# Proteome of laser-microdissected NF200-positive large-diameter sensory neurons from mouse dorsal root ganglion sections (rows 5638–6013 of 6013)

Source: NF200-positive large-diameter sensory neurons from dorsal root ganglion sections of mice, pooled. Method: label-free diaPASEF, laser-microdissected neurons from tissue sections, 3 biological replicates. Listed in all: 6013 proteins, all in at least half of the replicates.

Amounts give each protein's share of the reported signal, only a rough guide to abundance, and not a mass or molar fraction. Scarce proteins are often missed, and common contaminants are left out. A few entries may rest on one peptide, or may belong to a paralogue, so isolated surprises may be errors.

| Rank | Gene | Protein | Abundance (ppm) |
| --- | --- | --- | --- |
| 5638 | Fam171a1 | Family with sequence similarity 171, member A1 | 11 |
| 5639 | Dtx3l | E3 ubiquitin-protein ligase DTX3L | 11 |
| 5640 | Atrx | Transcriptional regulator ATRX | 11 |
| 5641 | Cyp20a1 | Cytochrome P450 20A1 | 11 |
| 5642 | Slc12a4 | Solute carrier family 12 member 4 | 11 |
| 5643 | Rexo4 | RNA exonuclease 4 | 11 |
| 5644 | Copz2 | Coatomer subunit zeta-2 | 11 |
| 5645 | Mfap2 | Microfibrillar-associated protein 2 | 11 |
| 5646 | Rgs6 | Regulator of G-protein signaling 6 | 11 |
| 5647 | Stk32c | Serine/threonine-protein kinase 32C | 11 |
| 5648 | N4bp1 | NEDD4-binding protein 1 | 11 |
| 5649 | Hebp1 | Heme-binding protein 1 | 11 |
| 5650 | Slitrk2 | SLIT and NTRK-like protein 2 | 11 |
| 5651 | Cfap418 | Cilia- and flagella-associated protein 418 | 11 |
| 5652 | Ankrd13a | Ankyrin repeat domain-containing protein 13A | 11 |
| 5653 | Cstpp1 | Centriolar satellite-associated tubulin polyglutamylase complex regulator 1 | 11 |
| 5654 | Ifi211/Ifi204/Ifi205a | Interferon-activable protein 211 | 11 |
| 5655 | Cacna1b | Voltage-dependent N-type calcium channel subunit alpha-1B | 11 |
| 5656 | Ppwd1 | Peptidylprolyl isomerase domain and WD repeat-containing protein 1 | 11 |
| 5657 | Diaph2 | Protein diaphanous homolog 2 | 11 |
| 5658 | Agt | Angiotensinogen | 11 |
| 5659 | Mrtfb | Myocardin-related transcription factor B | 11 |
| 5660 | Jam2 | Junctional adhesion molecule B | 11 |
| 5661 | Chd8 | Chromodomain-helicase-DNA-binding protein 8 | 11 |
| 5662 | Ncoa2 | Nuclear receptor coactivator 2 | 11 |
| 5663 | Ankrd40 | Ankyrin repeat domain-containing protein 40 | 11 |
| 5664 | Adss1 | Adenylosuccinate synthetase isozyme 1 | 11 |
| 5665 | Kcnd3 | A-type voltage-gated potassium channel KCND3 | 11 |
| 5666 | Ice1 | Little elongation complex subunit 1 | 11 |
| 5667 | Slc9a1 | Sodium/hydrogen exchanger 1 | 11 |
| 5668 | Mon1b | Vacuolar fusion protein MON1 homolog B | 11 |
| 5669 | Amotl1 | Angiomotin-like protein 1 | 11 |
| 5670 | Znf318 | Zinc finger protein 318 | 11 |
| 5671 | Pop1 | Processing of 1, ribonuclease P/MRP family, (S. cerevisiae) | 11 |
| 5672 | Gstm7 | Glutathione S-transferase Mu 7 | 11 |
| 5673 | Llph | Protein LLP homolog | 11 |
| 5674 | Pdcd2 | Programmed cell death protein 2 | 11 |
| 5675 | Itgb5 | Integrin beta-5 | 11 |
| 5676 | Trmt61a | tRNA (adenine(58)-N(1))-methyltransferase catalytic subunit TRMT61A | 11 |
| 5677 | Ppp1r3e | Protein phosphatase 1 regulatory subunit 3E | 11 |
| 5678 | Rcn3 | Reticulocalbin-3 | 11 |
| 5679 | Myo1a | Unconventional myosin-Ia | 11 |
| 5680 | Foxred1 | FAD-dependent oxidoreductase domain-containing protein 1 | 11 |
| 5681 | Rnf5 | E3 ubiquitin-protein ligase RNF5 | 11 |
| 5682 | Mrtfa | Myocardin-related transcription factor A | 11 |
| 5683 | Rbm12b2 | RNA-binding protein 12B-B | 11 |
| 5684 | Bysl | Bystin | 11 |
| 5685 | Lmbrd2 | G-protein coupled receptor-associated protein LMBRD2 | 11 |
| 5686 | Lyrm9 | LYR motif-containing protein 9 | 11 |
| 5687 | Jchain | Immunoglobulin J chain | 11 |
| 5688 | Spin1/Spin2c/Spin4 | Spindlin-1 | 11 |
| 5689 | Txlng | Gamma-taxilin | 11 |
| 5690 | Adam15 | Disintegrin and metalloproteinase domain-containing protein 15 | 11 |
| 5691 | Camta1 | Calmodulin-binding transcription activator 1 | 11 |
| 5692 | Cwc22 | Pre-mRNA-splicing factor CWC22 homolog | 11 |
| 5693 | Rbm45 | RNA-binding protein 45 | 11 |
| 5694 | Smyd5 | Protein-lysine N-trimethyltransferase SMYD5 | 11 |
| 5695 | Nvl | Nuclear valosin-containing protein-like | 11 |
| 5696 | Nsun6 | tRNA (cytosine(72)-C(5))-methyltransferase NSUN6 | 11 |
| 5697 | Lamtor5 | Ragulator complex protein LAMTOR5 | 11 |
| 5698 | Rab30 | Ras-related protein Rab-30 | 11 |
| 5699 | Pawr | PRKC apoptosis WT1 regulator protein | 10 |
| 5700 | Sidt2 | SID1 transmembrane family member 2 | 10 |
| 5701 | Gtf2h3 | General transcription factor IIH subunit 3 | 10 |
| 5702 | Dapk1 | Death-associated protein kinase 1 | 10 |
| 5703 | Mical3 | [F-actin]-monooxygenase MICAL3 | 10 |
| 5704 | Rp2 | Protein XRP2 | 10 |
| 5705 | Ccny | Cyclin-Y | 10 |
| 5706 | Chst8 | Carbohydrate sulfotransferase 8 | 10 |
| 5707 | Phka1 | Phosphorylase b kinase regulatory subunit alpha, skeletal muscle isoform | 10 |
| 5708 | Patl1 | Protein PAT1 homolog 1 | 10 |
| 5709 | Lgi2 | Leucine-rich repeat LGI family member 2 | 10 |
| 5710 | Fem1al/Fem1aa | Protein fem-1 homolog A-like | 10 |
| 5711 | Khnyn | Protein KHNYN | 10 |
| 5712 | Utp14a | U3 small nucleolar RNA-associated protein 14 homolog A | 10 |
| 5713 | Hapln4 | Hyaluronan and proteoglycan link protein 4 | 10 |
| 5714 | Igf2 | Insulin-like growth factor 2 | 10 |
| 5715 | Pxk | PX domain-containing protein kinase-like protein | 10 |
| 5716 | Pcid2 | PCI domain-containing protein 2 | 10 |
| 5717 | Rtn4rl2 | Reticulon-4 receptor-like 2 | 10 |
| 5718 | Aoc3 | Amine oxidase [copper-containing] 3 | 10 |
| 5719 | Ids | Iduronate 2-sulfatase | 10 |
| 5720 | Il1rap | Interleukin-1 receptor accessory protein | 10 |
| 5721 | Fchsd1 | F-BAR and double SH3 domains protein 1 | 10 |
| 5722 | Manea | Glycoprotein endo-alpha-1,2-mannosidase | 10 |
| 5723 | Plekhg1 | Pleckstrin homology domain containing, family G (with RhoGef domain) member 1 | 10 |
| 5724 | Eid2b | EP300 interacting inhibitor of differentiation 2B | 10 |
| 5725 | Nme7 | Nucleoside diphosphate kinase homolog 7 | 10 |
| 5726 | Cfd | Complement factor D | 10 |
| 5727 | Hk2 | Hexokinase-2 | 10 |
| 5728 | Gpat3 | Glycerol-3-phosphate acyltransferase 3 | 10 |
| 5729 | Bms1 | BMS1 homolog, ribosome assembly protein (Yeast) | 10 |
| 5730 | Herc3 | Hect domain and RLD 3 | 10 |
| 5731 | Foxj3 | Forkhead box protein J3 | 10 |
| 5732 | Nup42 | Nucleoporin NUP42 | 10 |
| 5733 | Rrp8 | Ribosomal RNA-processing protein 8 | 10 |
| 5734 | Polr3e | DNA-directed RNA polymerase III subunit RPC5 | 10 |
| 5735 | Phactr4 | Phosphatase and actin regulator 4 | 10 |
| 5736 | Klhdc2 | Kelch domain-containing protein 2 | 10 |
| 5737 | Mustn1 | Musculoskeletal embryonic nuclear protein 1 | 10 |
| 5738 | Abca1 | Phospholipid-transporting ATPase ABCA1 | 10 |
| 5739 | Lrrc41 | Leucine-rich repeat-containing protein 41 | 9.9 |
| 5740 | Emilin1 | EMILIN-1 | 9.8 |
| 5741 | Mfsd1 | Lysosomal dipeptide transporter MFSD1 | 9.8 |
| 5742 | Otulin | Ubiquitin thioesterase otulin | 9.8 |
| 5743 | Slc30a1 | Proton-coupled zinc antiporter SLC30A1 | 9.7 |
| 5744 | Lrrc4b | Leucine-rich repeat-containing protein 4B | 9.7 |
| 5745 | Anxa1 | Annexin A1 | 9.7 |
| 5746 | Gtf3c1 | General transcription factor 3C polypeptide 1 | 9.7 |
| 5747 | Rdh5 | Retinol dehydrogenase 5 | 9.7 |
| 5748 | Tomm40l | Mitochondrial import receptor subunit TOM40B | 9.6 |
| 5749 | Fam50a | Protein FAM50A | 9.6 |
| 5750 | Senp8 | Sentrin-specific protease 8 | 9.6 |
| 5751 | Rnaset2a/Rnaset2b | Ribonuclease T2-A | 9.6 |
| 5752 | Gpam | Glycerol-3-phosphate acyltransferase 1, mitochondrial | 9.6 |
| 5753 | Znf22 | Zinc finger protein 22 | 9.6 |
| 5754 | Zfhx3 | Zinc finger homeobox protein 3 | 9.6 |
| 5755 | Rapgef2 | Rap guanine nucleotide exchange factor 2 | 9.6 |
| 5756 | Gemin2 | Gem-associated protein 2 | 9.5 |
| 5757 | H2-Q10 | H-2 class I histocompatibility antigen, Q10 alpha chain | 9.5 |
| 5758 | Xrcc4 | DNA repair protein XRCC4 | 9.5 |
| 5759 | Sec14l1 | SEC14-like protein 1 | 9.5 |
| 5760 | Coa5 | Cytochrome c oxidase assembly factor 5 | 9.5 |
| 5761 | Apc2 | Adenomatous polyposis coli protein 2 | 9.5 |
| 5762 | Tspan15 | Tetraspanin-15 | 9.5 |
| 5763 | Parg | Poly(ADP-ribose) glycohydrolase | 9.4 |
| 5764 | Fbll1 | RNA 2'-O-methyltransferase FBLL1 | 9.4 |
| 5765 | Slc29a1 | Equilibrative nucleoside transporter 1 | 9.4 |
| 5766 | Sik3 | Serine/threonine-protein kinase SIK3 | 9.4 |
| 5767 | Caap1 | Caspase activity and apoptosis inhibitor 1 | 9.4 |
| 5768 | Ift25 | Intraflagellar transport protein 25 homolog | 9.4 |
| 5769 | Tbl3 | Transducin beta-like protein 3 | 9.3 |
| 5770 | Palm3 | Paralemmin-3 | 9.3 |
| 5771 | Utp4 | U3 small nucleolar RNA-associated protein 4 homolog | 9.3 |
| 5772 | Efemp2 | EGF-containing fibulin-like extracellular matrix protein 2 | 9.3 |
| 5773 | Lsm1 | U6 snRNA-associated Sm-like protein LSm1 | 9.3 |
| 5774 | Dagla | Diacylglycerol lipase-alpha | 9.3 |
| 5775 | Zkscan1 | Zinc finger protein with KRAB and SCAN domains 1 | 9.3 |
| 5776 | Gtf2e2 | General transcription factor IIE subunit 2 | 9.3 |
| 5777 | Usp11 | Ubiquitin carboxyl-terminal hydrolase 11 | 9.2 |
| 5778 | Eif2ak3 | Eukaryotic translation initiation factor 2-alpha kinase 3 | 9.2 |
| 5779 | Hps1 | BLOC-3 complex member HPS1 | 9.2 |
| 5780 | Gpx7 | Glutathione peroxidase 7 | 9.2 |
| 5781 | Ero1b | ERO1-like protein beta | 9.1 |
| 5782 | Vps37a | Vacuolar protein sorting-associated protein 37A | 9.1 |
| 5783 | Snrpc | U1 small nuclear ribonucleoprotein C | 9.1 |
| 5784 | Shisa4 | Protein shisa-4 | 9.1 |
| 5785 | Tmem117 | Transmembrane protein 117 | 9.1 |
| 5786 | Dock4 | Dedicator of cytokinesis protein 4 | 9.1 |
| 5787 | Akt2 | RAC-beta serine/threonine-protein kinase | 9.1 |
| 5788 | Rlim | E3 ubiquitin-protein ligase RLIM | 9 |
| 5789 | Helz | Probable helicase with zinc finger domain | 9 |
| 5790 | Cdk16 | Cyclin-dependent kinase 16 | 9 |
| 5791 | Klhl11 | Kelch-like protein 11 | 9 |
| 5792 | Gemin7 | Gem-associated protein 7 | 9 |
| 5793 | Nhej1 | Non-homologous end-joining factor 1 | 9 |
| 5794 | Arap1 | Arf-GAP with Rho-GAP domain, ANK repeat and PH domain-containing protein 1 | 8.9 |
| 5795 | Abhd14a | Protein ABHD14A | 8.9 |
| 5796 | Pxdn | Peroxidasin homolog | 8.9 |
| 5797 | Mbl2 | Mannose-binding protein C | 8.9 |
| 5798 | Lrg1 | Leucine-rich HEV glycoprotein | 8.9 |
| 5799 | Ggact | Gamma-glutamylaminecyclotransferase | 8.9 |
| 5800 | Dido1 | Death-inducer obliterator 1 | 8.9 |
| 5801 | Ssx2ip | Afadin- and alpha-actinin-binding protein | 8.9 |
| 5802 | Serinc3 | Serine incorporator 3 | 8.8 |
| 5803 | S1pr3 | Sphingosine 1-phosphate receptor 3 | 8.8 |
| 5804 | Kat7 | Histone acetyltransferase KAT7 | 8.8 |
| 5805 | Togaram1 | TOG array regulator of axonemal microtubules protein 1 | 8.8 |
| 5806 | Galnt9 | Polypeptide N-acetylgalactosaminyltransferase | 8.7 |
| 5807 | Atf7 | Cyclic AMP-dependent transcription factor ATF-7 | 8.7 |
| 5808 | Pld1 | Phospholipase D1 | 8.7 |
| 5809 | Anks1a | Ankyrin repeat and SAM domain-containing protein 1A | 8.7 |
| 5810 | Dynlt1 | Dynein light chain Tctex-type 1 | 8.7 |
| 5811 | Cmtm4 | CKLF-like MARVEL transmembrane domain-containing protein 4 | 8.7 |
| 5812 | Ddx41 | Probable ATP-dependent RNA helicase DDX41 | 8.7 |
| 5813 | Tmem123 | Porimin | 8.7 |
| 5814 | Ctu2 | Cytoplasmic tRNA 2-thiolation protein 2 | 8.7 |
| 5815 | Ap5b1 | AP-5 complex subunit beta-1 | 8.7 |
| 5816 | Nmb | Neuromedin-B | 8.6 |
| 5817 | Ephx2 | Bifunctional epoxide hydrolase 2 | 8.6 |
| 5818 | C9orf72 | Guanine nucleotide exchange factor C9orf72 homolog | 8.6 |
| 5819 | Gas2l1 | GAS2-like protein 1 | 8.6 |
| 5820 | Mapk14 | Mitogen-activated protein kinase 14 | 8.5 |
| 5821 | Snx14 | Sorting nexin-14 | 8.4 |
| 5822 | Hdac3 | Histone deacetylase 3 | 8.4 |
| 5823 | Pou4f1/Pou4f2 | POU domain, class 4, transcription factor 1 | 8.4 |
| 5824 | Pigw | Glucosaminyl-phosphatidylinositol-acyltransferase PIGW | 8.4 |
| 5825 | Amdhd2 | N-acetylglucosamine-6-phosphate deacetylase | 8.4 |
| 5826 | Mboat7 | Membrane-bound acylglycerophosphatidylinositol O-acyltransferase MBOAT7 | 8.4 |
| 5827 | Sesn3 | Sestrin-3 | 8.4 |
| 5828 | Commd1 | COMM domain-containing protein 1 | 8.3 |
| 5829 | Gtf2h4 | General transcription factor IIH subunit 4 | 8.3 |
| 5830 | Nbeal1 | Neurobeachin like 1 | 8.3 |
| 5831 | Chst12 | Carbohydrate sulfotransferase 12 | 8.3 |
| 5832 | Mtus1 | Microtubule-associated tumor suppressor 1 homolog | 8.3 |
| 5833 | Scaf1 | Splicing factor, arginine/serine-rich 19 | 8.3 |
| 5834 | Kif13a | Kinesin-like protein KIF13A | 8.3 |
| 5835 | Samd9l | Sterile alpha motif domain-containing protein 9-like | 8.3 |
| 5836 | Dync2h1 | Cytoplasmic dynein 2 heavy chain 1 | 8.2 |
| 5837 | Ulk1 | Serine/threonine-protein kinase ULK1 | 8.2 |
| 5838 | Mtfp1 | Mitochondrial fission process protein 1 | 8.2 |
| 5839 | Cdc26 | Anaphase-promoting complex subunit CDC26 | 8.2 |
| 5840 | Ltbp3 | Latent-transforming growth factor beta-binding protein 3 | 8.2 |
| 5841 | Fam110b | Protein FAM110B | 8.2 |
| 5842 | Tor1b | Torsin-1B | 8.2 |
| 5843 | Klhl5 | Kelch-like 5 | 8.1 |
| 5844 | Prpf18 | Pre-mRNA-splicing factor 18 | 8.1 |
| 5845 | Znf428 | Zinc finger protein 428 | 8.1 |
| 5846 | Pds5b | Sister chromatid cohesion protein PDS5 homolog B | 8.1 |
| 5847 | Igf2bp2 | Insulin-like growth factor 2 mRNA-binding protein 2 | 8 |
| 5848 | Nlgn2 | Neuroligin-2 | 8 |
| 5849 | Znf830 | Zinc finger protein 830 | 8 |
| 5850 | Asb6 | Ankyrin repeat and SOCS box protein 6 | 8 |
| 5851 | Custos | Protein CUSTOS | 8 |
| 5852 | Mfsd9 | Major facilitator superfamily domain-containing protein 9 | 8 |
| 5853 | Spta1 | Spectrin alpha chain, erythrocytic 1 | 7.9 |
| 5854 | Zbtb7a | Zinc finger and BTB domain-containing protein 7A | 7.9 |
| 5855 | Clcn4 | H(+)/Cl(-) exchange transporter 4 | 7.9 |
| 5856 | Samd10 | Sterile alpha motif domain-containing protein 10 | 7.9 |
| 5857 | Uap1 | UDP-N-acetylhexosamine pyrophosphorylase | 7.9 |
| 5858 | Ttn | Titin | 7.8 |
| 5859 | Smndc1 | Survival of motor neuron-related-splicing factor 30 | 7.8 |
| 5860 | Klhl29 | Kelch-like protein 29 | 7.8 |
| 5861 | Slc38a9 | Neutral amino acid transporter 9 | 7.8 |
| 5862 | Dhx33 | ATP-dependent RNA helicase DHX33 | 7.7 |
| 5863 | Zcchc18 | Zinc finger CCHC domain-containing protein 18 | 7.7 |
| 5864 | Sorcs1 | VPS10 domain-containing receptor SorCS1 | 7.7 |
| 5865 | Gucy1b1 | Guanylate cyclase soluble subunit beta-1 | 7.7 |
| 5866 | Armcx4 | Armadillo repeat containing, X-linked 4 | 7.7 |
| 5867 | Nucks1 | Nuclear ubiquitous casein and cyclin-dependent kinase substrate 1 | 7.7 |
| 5868 | Cspg5 | Chondroitin sulfate proteoglycan 5 | 7.7 |
| 5869 | Prkab1 | 5'-AMP-activated protein kinase subunit beta-1 | 7.7 |
| 5870 | Gnl2 | Nucleolar GTP-binding protein 2 | 7.7 |
| 5871 | Apba2 | Amyloid-beta A4 precursor protein-binding family A member 2 | 7.7 |
| 5872 | Lrig2 | Leucine-rich repeats and immunoglobulin-like domains protein 2 | 7.6 |
| 5873 | Cfhr2 | Complement factor H-related 2 | 7.6 |
| 5874 | Lyz2 | Lysozyme C-2 | 7.6 |
| 5875 | Utp6 | U3 small nucleolar RNA-associated protein 6 homolog | 7.6 |
| 5876 | Tssc4 | U5 small nuclear ribonucleoprotein TSSC4 | 7.5 |
| 5877 | Eif4e2 | Eukaryotic translation initiation factor 4E type 2 | 7.4 |
| 5878 | Rab28 | Ras-related protein Rab-28 | 7.4 |
| 5879 | Atg13 | Autophagy-related protein 13 | 7.4 |
| 5880 | Lynx1 | Ly-6/neurotoxin-like protein 1 | 7.4 |
| 5881 | Sez6l | Seizure 6-like protein | 7.4 |
| 5882 | Rasa2 | Ras GTPase-activating protein 2 | 7.3 |
| 5883 | Selenos | Selenoprotein S | 7.3 |
| 5884 | Gramd4 | GRAM domain-containing protein 4 | 7.3 |
| 5885 | Gng7 | Guanine nucleotide-binding protein G(I)/G(S)/G(O) subunit gamma-7 | 7.3 |
| 5886 | Syne3 | Nesprin-3 | 7.3 |
| 5887 | Nrp2 | Neuropilin-2 | 7.3 |
| 5888 | Mtg1 | Mitochondrial ribosome-associated GTPase 1 | 7.2 |
| 5889 | Zcrb1 | Zinc finger CCHC-type and RNA-binding motif-containing protein 1 | 7.2 |
| 5890 | Vamp8 | Vesicle-associated membrane protein 8 | 7.2 |
| 5891 | Adgrl1 | Adhesion G protein-coupled receptor L1 | 7.1 |
| 5892 | Ly6c1 | Lymphocyte antigen 6C1 | 7.1 |
| 5893 | Setd1a | Histone-lysine N-methyltransferase SETD1A | 7.1 |
| 5894 | Cryba2 | Beta-crystallin A2 | 7.1 |
| 5895 | Tepsin | AP-4 complex accessory subunit Tepsin | 7.1 |
| 5896 | Dtd2 | D-aminoacyl-tRNA deacylase 2 | 7.1 |
| 5897 | Pycard | Apoptosis-associated speck-like protein containing a CARD | 7 |
| 5898 | Aatk | Serine/threonine-protein kinase LMTK1 | 7 |
| 5899 | Exosc2 | Exosome complex component RRP4 | 7 |
| 5900 | Psmd10 | 26S proteasome non-ATPase regulatory subunit 10 | 7 |
| 5901 | Cdh13 | Cadherin-13 | 7 |
| 5902 | Cyb561d2 | Transmembrane reductase CYB561D2 | 7 |
| 5903 | Hps6 | BLOC-2 complex member HPS6 | 6.8 |
| 5904 | Ggh | Gamma-glutamyl hydrolase | 6.8 |
| 5905 | Cetn3 | Centrin-3 | 6.8 |
| 5906 | Ap4m1 | AP-4 complex subunit mu-1 | 6.7 |
| 5907 | Mix23 | Protein MIX23 | 6.7 |
| 5908 | Rab39a | Ras-related protein Rab-39A | 6.7 |
| 5909 | Crls1 | Cardiolipin synthase (CMP-forming) | 6.7 |
| 5910 | Gulp1 | PTB domain-containing engulfment adapter protein 1 | 6.7 |
| 5911 | Sirt3 | NAD-dependent protein deacetylase sirtuin-3 | 6.6 |
| 5912 | Plxnb3 | Plexin-B3 | 6.6 |
| 5913 | Gpr180 | Integral membrane protein GPR180 | 6.6 |
| 5914 | Atpsckmt | ATP synthase subunit C lysine N-methyltransferase | 6.6 |
| 5915 | Fads3 | Fatty acid desaturase 3 | 6.6 |
| 5916 | Kcnc1 | Voltage-gated potassium channel KCNC1 | 6.5 |
| 5917 | Ivns1abp | Influenza virus NS1A-binding protein homolog | 6.5 |
| 5918 | Hcn4 | Potassium/sodium hyperpolarization-activated cyclic nucleotide-gated channel 4 | 6.5 |
| 5919 | Hpf1 | Histone PARylation factor 1 | 6.5 |
| 5920 | C1qb | Complement C1q subcomponent subunit B | 6.5 |
| 5921 | Mrpl30 | Large ribosomal subunit protein uL30m | 6.4 |
| 5922 | Gpat4 | Glycerol-3-phosphate acyltransferase 4 | 6.4 |
| 5923 | Ints12 | Integrator complex subunit 12 | 6.3 |
| 5924 | Tcp11l2 | T-complex protein 11-like protein 2 | 6.3 |
| 5925 | Mocs3 | Adenylyltransferase and sulfurtransferase MOCS3 | 6.3 |
| 5926 | Cnnm4 | Metal transporter CNNM4 | 6.3 |
| 5927 | Cers4 | Ceramide synthase 4 | 6.3 |
| 5928 | Mctp2 | Multiple C2 and transmembrane domain-containing protein 2 | 6.3 |
| 5929 | Ecd | Protein ecdysoneless homolog | 6.2 |
| 5930 | Mrpl52 | Large ribosomal subunit protein mL52 | 6.2 |
| 5931 | Pomt1 | Protein O-mannosyl-transferase 1 | 6.1 |
| 5932 | Fam131b | Protein FAM131B | 6.1 |
| 5933 | Zc3h13 | Zinc finger CCCH domain-containing protein 13 | 6.1 |
| 5934 | Nfib | Nuclear factor 1 B-type | 6.1 |
| 5935 | Chgb | Secretogranin-1 | 6.1 |
| 5936 | Rai1 | Retinoic acid-induced protein 1 | 6.1 |
| 5937 | Smg8 | Nonsense-mediated mRNA decay factor SMG8 | 6.1 |
| 5938 | Med8 | Mediator of RNA polymerase II transcription subunit 8 | 6 |
| 5939 | Mov10 | Putative helicase MOV-10 | 6 |
| 5940 | Tmcc2 | Transmembrane and coiled-coil domains protein 2 | 6 |
| 5941 | Nsg2 | Neuronal vesicle trafficking-associated protein 2 | 6 |
| 5942 | Q9CWU4 | UPF0690 protein C1orf52 homolog | 6 |
| 5943 | Klhdc10 | Kelch domain-containing protein 10 | 5.9 |
| 5944 | Mocs1 | Molybdenum cofactor biosynthesis protein 1 | 5.8 |
| 5945 | Serpina6 | Corticosteroid-binding globulin | 5.7 |
| 5946 | Tmbim1 | Protein lifeguard 3 | 5.7 |
| 5947 | Tnk2 | Activated CDC42 kinase 1 | 5.6 |
| 5948 | Dapk3 | Death-associated protein kinase 3 | 5.6 |
| 5949 | Alkbh5 | RNA demethylase ALKBH5 | 5.6 |
| 5950 | Manbal | Protein MANBAL | 5.6 |
| 5951 | Ace | Angiotensin-converting enzyme | 5.6 |
| 5952 | Map3k1 | Mitogen-activated protein kinase kinase kinase 1 | 5.6 |
| 5953 | Med29 | Mediator of RNA polymerase II transcription subunit 29 | 5.5 |
| 5954 | Lsp1 | Lymphocyte-specific protein 1 | 5.5 |
| 5955 | Hcls1 | Hematopoietic lineage cell-specific protein | 5.5 |
| 5956 | Qtrt2 | Queuine tRNA-ribosyltransferase accessory subunit 2 | 5.4 |
| 5957 | Nde1 | Nuclear distribution protein nudE homolog 1 | 5.4 |
| 5958 | Tbc1d7 | TBC1 domain family member 7 | 5.3 |
| 5959 | Tia1 | Cytotoxic granule associated RNA binding protein TIA1 | 5.3 |
| 5960 | Smap | Small acidic protein | 5.3 |
| 5961 | Esf1 | ESF1 homolog | 5.3 |
| 5962 | Syt5 | Synaptotagmin-5 | 5 |
| 5963 | Gprc5c | G-protein coupled receptor family C group 5 member C | 5 |
| 5964 | Rpap1 | RNA polymerase II-associated protein 1 | 5 |
| 5965 | Dbndd1 | Dysbindin domain-containing protein 1 | 5 |
| 5966 | Antxr2 | Anthrax toxin receptor 2 | 4.9 |
| 5967 | Ep400 | E1A-binding protein p400 | 4.9 |
| 5968 | Uhmk1 | Serine/threonine-protein kinase Kist | 4.9 |
| 5969 | Nmd3 | 60S ribosomal export protein NMD3 | 4.9 |
| 5970 | Dalrd3 | DALR anticodon-binding domain-containing protein 3 | 4.9 |
| 5971 | Plvap | Plasmalemma vesicle-associated protein | 4.8 |
| 5972 | Gja1 | Gap junction alpha-1 protein | 4.8 |
| 5973 | Rcl1 | RNA 3'-terminal phosphate cyclase-like protein | 4.8 |
| 5974 | Foxk2 | Forkhead box protein K2 | 4.8 |
| 5975 | Rpp38 | Ribonuclease P protein subunit p38 | 4.7 |
| 5976 | Ngdn | Neuroguidin | 4.7 |
| 5977 | Asphd1 | Aspartate beta-hydroxylase domain-containing protein 1 | 4.6 |
| 5978 | Ptpdc1 | Protein tyrosine phosphatase domain-containing protein 1 | 4.6 |
| 5979 | Smpdl3a | Cyclic GMP-AMP phosphodiesterase SMPDL3A | 4.4 |
| 5980 | Trim41 | E3 ubiquitin-protein ligase TRIM41 | 4.4 |
| 5981 | Fam219b | Protein FAM219B | 4.4 |
| 5982 | Fbxo44 | F-box only protein 44 | 4.4 |
| 5983 | Kit | Mast/stem cell growth factor receptor Kit | 4.3 |
| 5984 | Rbck1 | RanBP-type and C3HC4-type zinc finger-containing protein 1 | 4.2 |
| 5985 | Q922M7 | Ashwin | 4.1 |
| 5986 | Steep1 | STING ER exit protein | 4.1 |
| 5987 | Fbxw9 | F-box and WD-40 domain protein 9 | 4 |
| 5988 | Tubgcp5 | Gamma-tubulin complex component 5 | 4 |
| 5989 | Rngtt | mRNA-capping enzyme | 3.9 |
| 5990 | Rubcn | Run domain Beclin-1-interacting and cysteine-rich domain-containing protein | 3.9 |
| 5991 | Zcchc8 | Zinc finger CCHC domain-containing protein 8 | 3.9 |
| 5992 | Zmym3 | Zinc finger MYM-type protein 3 | 3.8 |
| 5993 | Pank1 | Pantothenate kinase 1 | 3.8 |
| 5994 | Rab15 | Ras-related protein Rab-15 | 3.8 |
| 5995 | Sdk2 | Protein sidekick-2 | 3.6 |
| 5996 | Parp10 | Protein mono-ADP-ribosyltransferase PARP10 | 3.5 |
| 5997 | Rai14 | Ankycorbin | 3.5 |
| 5998 | Fcho1 | F-BAR domain only protein 1 | 3.5 |
| 5999 | Pno1 | RNA-binding protein PNO1 | 3.4 |
| 6000 | Prkci | Protein kinase C iota type | 3.3 |
| 6001 | Col2a1 | Collagen alpha-1(II) chain | 3.2 |
| 6002 | Stx2 | Syntaxin-2 | 3.2 |
| 6003 | Snrnp27 | U4/U6.U5 small nuclear ribonucleoprotein 27 kDa protein | 3.1 |
| 6004 | Psen1 | Presenilin-1 | 3 |
| 6005 | Svil | Supervillin | 3 |
| 6006 | Saysd1 | SAYSvFN domain-containing protein 1 | 3 |
| 6007 | Nyap2 | Neuronal tyrosine-phosphorylated phosphoinositide-3-kinase adapter 2 | 2.9 |
| 6008 | Pecam1 | Platelet endothelial cell adhesion molecule | 2.6 |
| 6009 | Hmgn5 | High mobility group nucleosome-binding domain-containing protein 5 | 2.6 |
| 6010 | Rfxap | Regulatory factor X-associated protein | 2.6 |
| 6011 | Med31 | Mediator of RNA polymerase II transcription subunit 31 | 2.4 |
| 6012 | Supt7l | STAGA complex 65 subunit gamma | 2.2 |
| 6013 | Rexo1 | RNA exonuclease 1 homolog | 2 |